# Homo sapiens MOBP – Myelin-associated oligodendrocyte basic protein

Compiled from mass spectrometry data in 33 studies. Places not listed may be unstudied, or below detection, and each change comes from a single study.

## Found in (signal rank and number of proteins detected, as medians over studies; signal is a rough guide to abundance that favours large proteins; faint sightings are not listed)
- brainstem	#53 of 4000 (1 study)
- olfactory bulb	#98 of 3300 (1 study)
- substantia nigra	#160 of 5000 (2 studies, 84 to 230)
- white matter	#210 of 2600 (5 studies, 62 to 2400)
- temporal cortex	#630 of 5300 (1 study)
- motor cortex	#580 of 3000 (1 study)
- CA1 region of hippocampus	#830 of 5300 (1 study)
- hippocampus	#840 of 4200 (3 studies, 350 to 1900)
- entorhinal cortex	#950 of 4800 (1 study)
- brain	#1100 of 4700 (3 studies, 220 to 3400)
- cerebral cortex	#1200 of 5500 (4 studies, 690 to 2200)
- perirhinal cortex	#1300 of 4900 (1 study)
- high-grade glioma	#1400 of 4600 (1 study)
- glioblastoma	#1900 of 4300 (2 studies, 180 to 3600)
- premotor cortex	#1800 of 3700 (1 study)
- prefrontal cortex	#3400 of 8500 (1 study)
- frontal cortex	#3400 of 5500 (2 studies, 2400 to 4400)

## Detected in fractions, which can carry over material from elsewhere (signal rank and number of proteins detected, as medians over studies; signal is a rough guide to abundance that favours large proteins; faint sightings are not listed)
- brain white matter, myelin	#100 of 4600 (1 study)
- cerebral cortex, sarkosyl-insoluble fraction	#71 of 1800 (1 study)
- cingulate gyrus, sarkosyl-insoluble fraction	#57 of 1100 (1 study)
- hippocampus, extracellular matrix	#63 of 500 (1 study)
- subventricular zone, extracellular matrix	#160 of 700 (1 study)
- frontal cortex, sarkosyl-insoluble fraction	#460 of 2100 (1 study)
- brain, sarkosyl-insoluble fraction	#740 of 2500 (1 study)
- angular gyrus, sarkosyl-insoluble fraction	#1900 of 7500 (1 study)

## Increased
- Alzheimer's disease (Braak 4-6) vs non-demented controls (Braak 0-3) [frontal cortex tissue homogenates from human donors]: 1.7-fold (n=30)

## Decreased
- MS chronic inactive lesion vs control white matter [laser-microdissected formalin-fixed post-mortem human brain tissue]: 27-fold (n=3)
- MS chronic inactive lesion vs MS periplaque white matter [laser-microdissected formalin-fixed post-mortem human brain tissue]: 18-fold (n=3)

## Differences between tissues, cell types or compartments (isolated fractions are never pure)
- isolated cerebral vessels vs bulk cortical tissue [cortical brain tissue of healthy adult humans]: 30-fold lower (n=4)
- purified myelin vs white matter homogenate [Homo sapiens white matter]: 2.2-fold higher (n=2)
- white matter vs cortex in control brain [laser-microdissected formalin-fixed post-mortem human brain tissue]: 18-fold higher (n=3)